PADG_05714, Septin-type G domain-containing protein, Paracoccidioides brasiliensis

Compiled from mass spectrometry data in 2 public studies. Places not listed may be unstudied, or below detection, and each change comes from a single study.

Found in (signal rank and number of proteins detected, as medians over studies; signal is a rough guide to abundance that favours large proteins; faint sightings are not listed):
- cultured cells [#360 of 1800 (1 study)]
- yeast cells [#470 of 1200 (1 study)]

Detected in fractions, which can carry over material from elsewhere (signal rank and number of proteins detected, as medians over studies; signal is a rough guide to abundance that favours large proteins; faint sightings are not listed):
- cultured cells, extracellular vesicles [#58 of 660 (1 study)]